eEF1A lysine and N-terminal methyltransferase (mettl13) in Danio rerio

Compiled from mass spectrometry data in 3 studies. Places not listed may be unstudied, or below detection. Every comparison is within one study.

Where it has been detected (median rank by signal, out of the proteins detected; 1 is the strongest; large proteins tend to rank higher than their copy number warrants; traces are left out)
- embryo  rank 2300 of 3800 (1 study)
- PAC2 cells  rank 3500 of 6400 (1 study)
- sperm  rank 3100 of 4700 (1 study)

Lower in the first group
- day 14 (stationary phase) vs day 8 (exponential phase) [zebrafish PAC2 embryonic cell line cultured cells]: 1.5× (n=4)